== Metabolites identified in a Mexican-style pork stew in tomato sauce ==

A pork stew in tomato-based sauce was extracted with ethanol and analysed by reversed-phase liquid chromatography with positive-mode tandem mass spectrometry. Compounds were named by matching fragment spectra to reference libraries, so only a small part of the food's chemistry appears. Being a mixed dish, it combines meat and plant ingredients.

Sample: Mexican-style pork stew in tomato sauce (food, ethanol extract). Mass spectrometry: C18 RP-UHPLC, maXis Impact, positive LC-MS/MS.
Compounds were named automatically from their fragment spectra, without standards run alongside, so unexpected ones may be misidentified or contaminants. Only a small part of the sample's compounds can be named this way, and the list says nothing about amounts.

- Carnosine
- Feruloyltyramine
- Histidine
- Tryptophan
- Tyrosine

Carnosine, a histidine-containing dipeptide abundant in skeletal muscle, reflects the pork. Feruloyltyramine is a plant hydroxycinnamic acid amide, consistent with the tomato or chili in the sauce.